**ARL14EP (ARL14 effector protein) in Homo sapiens**

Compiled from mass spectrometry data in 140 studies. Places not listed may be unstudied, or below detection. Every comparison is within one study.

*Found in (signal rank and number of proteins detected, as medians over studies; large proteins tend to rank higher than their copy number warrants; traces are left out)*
stem cell-derived cerebral organoids: no. 1700 of 5600 (1 study)
cancer cell lines: no. 2400 of 7300 (1 study)
germinal vesicle oocytes: no. 2400 of 6000 (1 study)
GAMG cells: no. 2500 of 6600 (1 study)
iPSC-derived neurons: no. 2500 of 6300 (2 studies, 900 to 4200)
neurons: no. 2400 of 5800 (1 study)
Mast97 cells: no. 3000 of 8700 (1 study)
double-positive cells: no. 2500 of 5800 (1 study)
HFFF-TERT fibroblasts (Homo sapiens with human cytomegalovirus): no. 2600 of 5800 (1 study)
telencephalic organoids: no. 2700 of 5900 (1 study)
HEK293T cells (Homo sapiens with Severe acute respiratory syndrome coronavirus 2): no. 2500 of 5200 (1 study)
MAST109 cells: no. 3300 of 8700 (1 study)
KCNR cells: no. 3400 of 8700 (1 study)
iPSC-derived midbrain progenitor cells: no. 3200 of 6700 (1 study)
MD55A3 cells: no. 3400 of 7700 (1 study)
SK-N-BE(2) cells: no. 3600 of 7600 (1 study)
AMO-1 cells: no. 3100 of 5300 (1 study)
neural progenitor cells: no. 3500 of 6700 (2 studies, 3300 to 3700)
GSC456 glioblastoma stem cells: no. 3600 of 7000 (1 study)
MV4-11 cells: no. 3700 of 7400 (1 study)
THP-1 cells: no. 3700 of 6700 (2 studies, 3100 to 4200)
OVCAR-3 cells: no. 3800 of 7300 (1 study)
AML cells: no. 3600 of 6200 (2 studies, 2600 to 4500)
QBI-293 cells: no. 3800 of 7000 (1 study)
HEK293T cells: no. 3900 of 7100 (10 studies, middle half 3100 to 4800)
induced pluripotent stem cells: no. 4000 of 7800 (10 studies, middle half 3600 to 4700)
A549 cells: no. 4100 of 7900 (3 studies, 3800 to 4900)
embryoid bodies: no. 3200 of 4700 (1 study)
giant cell tumor of bone cells: no. 3900 of 7000 (1 study)
SH-SY5Y cells: no. 4400 of 9000 (6 studies, 3100 to 6700)
embryonic stem cells: no. 4400 of 9000 (3 studies, 3900 to 4900)
HL-60 cells: no. 3600 of 5900 (1 study)
A375 cells: no. 4200 of 8000 (3 studies, 3800 to 5300)
osteosarcoma cells: no. 4000 of 7100 (1 study)
iPSC-derived neural cells: no. 4300 of 8300 (1 study)
THP-1 macrophages (Homo sapiens with Vaccinia virus): no. 4200 of 7200 (1 study)
MDA-MB-468 cells: no. 5200 of 11000 (1 study)
THP-1 macrophages: no. 4200 of 7100 (1 study)
HEK293 cells: no. 4400 of 7700 (13 studies, middle half 3900 to 4800)
Merkel cell carcinoma xenograft tumor (Homo sapiens with Mus musculus): no. 5200 of 11000 (1 study)
medulloblastoma: no. 4600 of 8200 (1 study)
bone marrow mesenchymal stem cells: no. 4200 of 7100 (1 study)
SUM159PT cells: no. 4300 of 7200 (1 study)
medulloblastoma tumor: no. 4600 of 8300 (1 study)
HAP1 cells: no. 4300 of 7200 (4 studies, 3200 to 5400)
Huh7 cells (Homo sapiens with Severe acute respiratory syndrome coronavirus 2): no. 4500 of 7600 (1 study)
lentoid bodies: no. 4800 of 8700 (1 study)
MIA PaCa-2 cells: no. 4400 of 7400 (2 studies, 4000 to 4800)
MCF-7 cells: no. 4400 of 7300 (6 studies, 2700 to 5100)
293T cells: no. 4500 of 7600 (1 study)
293T cells (Homo sapiens with Severe acute respiratory syndrome coronavirus 2): no. 4500 of 7600 (1 study)
DAOY cells: no. 4400 of 7000 (1 study)
BE(2)-C cells: no. 4500 of 7400 (1 study)
iPSC-derived cardiomyocytes: no. 4800 of 8600 (2 studies, 3800 to 5900)
trophectoderm-like cells: no. 4900 of 8600 (1 study)
SW620 cells: no. 4700 of 7900 (1 study)
HCT116 cells: no. 4700 of 8100 (4 studies, 4100 to 6100)
D283 Med cells: no. 5100 of 9600 (1 study)
T-ALL cells: no. 4600 of 7500 (1 study)
MM.1S cells: no. 4500 of 7000 (3 studies, 3600 to 5600)
OV81.2 cells: no. 4500 of 7200 (1 study)
JJN-3 cells: no. 4900 of 8400 (1 study)
fibroblasts (Homo sapiens with Human betaherpesvirus 5): no. 4400 of 6900 (1 study)
NCI-H929 cells: no. 4900 of 8500 (1 study)
HaCaT cells (Homo sapiens with Human alphaherpesvirus 1): no. 4400 of 6600 (1 study)
Jurkat cells: no. 4700 of 7600 (2 studies, 4300 to 5100)
K562 cells: no. 4800 of 7700 (3 studies, 4200 to 5000)
Ramos cells: no. 4400 of 6600 (1 study)
osteoblasts: no. 4600 of 7100 (1 study)
RKO cells: no. 4600 of 7000 (1 study)
K029A cells: no. 4500 of 6600 (1 study)
KYSE-270 cells: no. 5000 of 8300 (1 study)
LM2 cells: no. 4800 of 7400 (1 study)
mobilized peripheral blood CD34+ cells: no. 5100 of 8300 (1 study)
Flp-In 293 cells: no. 4900 of 7700 (1 study)
fibroblasts: no. 4600 of 6800 (1 study)
cardiac organoids: no. 4600 of 6600 (1 study)
lymphoma cell lines: no. 5400 of 9100 (1 study)
urothelial cells: no. 4900 of 7500 (1 study)
CD34+ hematopoietic stem/progenitor cells: no. 4800 of 7000 (1 study)
SW480 cells: no. 5200 of 8200 (2 studies, 4700 to 5600)
iPSC-derived neuronal cells: no. 5000 of 7600 (1 study)
urothelial cells (Homo sapiens with BK polyomavirus): no. 4900 of 7500 (1 study)
leukemic stem/progenitor cells: no. 5100 of 7800 (1 study)
Huh7 cells (Homo sapiens with MERS coronavirus): no. 4800 of 6900 (1 study)
HaCaT cells: no. 5200 of 8100 (2 studies, 4500 to 5900)
SK-MEL-147 cells: no. 5200 of 8000 (1 study)
RC-K8 cells: no. 5200 of 7800 (1 study)
A431 cells: no. 5300 of 8000 (2 studies)
OCI-Ly1 cells: no. 5300 of 7900 (1 study)
BLM cells: no. 5300 of 7700 (1 study)
SEM cells: no. 5500 of 8100 (1 study)
iPSC-derived macrophages: no. 5900 of 9100 (1 study)
HEK293 Flp-In cells: no. 5700 of 8400 (1 study)
LS180 cells: no. 6500 of 11000 (1 study)
MDA-MB-231 cells: no. 6100 of 9400 (3 studies, 4700 to 6400)
1321N1 cells: no. 6500 of 11000 (1 study)
Huh7 cells: no. 5700 of 8200 (3 studies, 4500 to 6500)
ovarian tumor: no. 6000 of 8900 (1 study)
iPSC-derived dopaminergic neurons: no. 6000 of 8800 (1 study)
NCI-H660 cells: no. 6500 of 9500 (1 study)
SK-MEL-28 cells: no. 7400 of 11000 (1 study)

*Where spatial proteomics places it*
nucleus (UniProt gives cytoplasm): NCI-H727 cells, Flp-In 293 cells

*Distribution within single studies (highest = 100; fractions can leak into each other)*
autonomic ganglia cancer cell lines 100, haematopoietic and lymphoid cancer cell lines 97, urinary tract cancer cells 69, prostate cancer cell lines 67, down to biliary tract cancer cell lines 30
induced pluripotent stem cells 100, HT-29 cells 67, RKO cells 29

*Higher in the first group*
human HEK293T cells; MG132 vs DMSO in complete medium: 1.9x (n=4)
human HFFF-TERT fibroblasts; MG132 (from 2 h after infection) vs no MG132, in vaccinia virus infection at 12 h: 1.5x (n=3)
human induced pluripotent stem cells 201B7 vs human dermal fibroblasts HDF1388 in culture; iPSC 201B7 vs parental dermal fibroblasts: 3.8x (n=3)
human KOLF2.1J iPSCs differentiated into neurons in culture; day 28 of neuronal differentiation vs undifferentiated iPSCs: 3.6x (n=5)
human SH-SY5Y neuroblastoma cells; differentiated vs undifferentiated, wild type: 2.3x (n=3)

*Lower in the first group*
primary B cells isolated from human peripheral blood and cultured; EBV infection (4 days) vs uninfected: 1.4x (n=3)
primary B cells isolated from human peripheral blood and cultured; EBV infection (7 days) vs uninfected: 1.5x (n=3)
primary B cells isolated from human peripheral blood and cultured; EBV infection (14 days) vs uninfected: 1.7x (n=3)
primary B cells isolated from human peripheral blood and cultured; EBV infection (28 days) vs uninfected: 1.8x (n=3)
CD34-positive hematopoietic stem cells from mobilized peripheral blood of healthy donors, expanded in vitro; 14 days on 2D polystyrene vs day 0: 1.5x (n=4)
induced hepatocytes differentiated from human iPSCs in culture vs human induced pluripotent stem cells; induced hepatocytes vs iPSCs, both control: 2.9x (n=5)
human hiPSC-derived Ngn2-induced neurons vs human hiPSCs; Ngn2-induced neurons (18 days) vs hiPSCs: 1.8x (n=2)
H9 human embryonic stem cells differentiating into induced neurons by NGN2 induction; day 2 vs day 0 of neuronal differentiation: 1.4x (n=2)
H9 human embryonic stem cells differentiating into induced neurons by NGN2 induction; day 4 vs day 0 of neuronal differentiation: 1.4x (n=2)
H9 human embryonic stem cells differentiating into induced neurons by NGN2 induction; day 6 vs day 0 of neuronal differentiation: 1.3x (n=2)
H9 human embryonic stem cells differentiating into induced neurons by NGN2 induction; day 8 vs day 0 of neuronal differentiation: 1.4x (n=2); this study has 2 more such comparisons
human iPSC-derived cardiomyocytes; day 60 vs day 5 of maturation, cTnC D65A mutant: 2.4x (n=3)
human KOLF2.1J iPSCs differentiated into neurons in culture; day 7 of neuronal differentiation vs undifferentiated iPSCs: 3.4x (n=5)
human KOLF2.1J iPSCs differentiated into neurons in culture; day 14 of neuronal differentiation vs undifferentiated iPSCs: 6.1x (n=5)
human NGN3-inducible iPSC-derived neurons (NGN3m line) differentiated in culture; day 5 vs day 0 of doxycycline-induced NGN3 differentiation: 1.6x (n=3)
human Ff-I01 iPSCs differentiated into hepatocyte-like cells in 2D culture; day 11 of differentiation vs day 0 iPSCs: 1.4x (n=3)
human Ff-I01 iPSCs differentiated into hepatocyte-like cells in 2D culture; day 13 of differentiation vs day 0 iPSCs: 1.8x (n=3)
human Ff-I01 iPSCs differentiated into hepatocyte-like cells in 2D culture; day 21 of differentiation vs day 0 iPSCs: 2.4x (n=3)
human JeKo-1 mantle cell lymphoma cells with CRISPR activation; CTL019 CAR-T cells (3 days) vs no CAR-T cells, non-targeting control: 2.1x (n=3)
human MCF7 breast cancer cells; STARD7 shRNA knockdown vs control shRNA: 1.7x (n=3)
human MDA-MB-231 breast cancer cells; palbociclib (7 days) vs DMSO, in serum-containing medium: 1.4x (n=2)
human MiaPaCa-2 pancreatic cancer cells; WEHI-092 (10 µM, 24 h) vs DMSO: 2x (n=5)
human MM.1S multiple myeloma cells; E14 (1 µM, 18 h) vs DMSO: 1.7x (n=4)
human SW1222 colorectal cancer cells; acidic pH 6.4 vs pH 7.4, both in hypoxia: 1.6x (n=3)
human U251 glioblastoma cells under continuous temozolomide treatment; temozolomide for 10 days vs untreated: 1.9x (n=5)

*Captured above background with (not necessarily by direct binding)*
RIME chromatin pull-downs from human VCaP cells; SUMO2/3 pull-down vs IgG control pull-down, vehicle-treated: quantified only in SUMO DMSO vehicle (n=3)

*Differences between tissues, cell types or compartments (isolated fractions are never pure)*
Homo sapiens CD4+ T cells; nucleus vs cytosol, resting cells: 1.5x higher (n=3)
Homo sapiens; foreskin fibroblasts vs H9 embryonic stem cells: 2x lower (n=3)
human HEK293T cells expressing cleavable epitope-tagged REEP5; microsomes vs cell lysate: 1.6x lower (n=3)
Homo sapiens; HT-29 cells vs iPSCs: 1.5x lower (n=3)
Homo sapiens; hSYN1::dTomato+ neurons vs SOX2::EGFP+ progenitors at day 40: 1.6x higher (n=3)
Homo sapiens; RKO cells vs iPSCs: 3.4x lower (n=3)

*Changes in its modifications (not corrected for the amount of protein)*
K169 acetylation (Q8N8R7): human HAP1 cells; MS-275 (3 µM, 24 h) vs untreated: 1.4x lower (n=3)
K169 acetylation (Q8N8R7): human HAP1 cells; HDAC3 knockout with catalytically inactive HDAC3 vs wild type: 1.6x lower (n=3)
S183 phosphorylation (Q8N8R7): human MIA PaCa-2 pancreatic cancer cells; MRTX1257 (24 h) vs DMSO: 1.3x higher (n=4)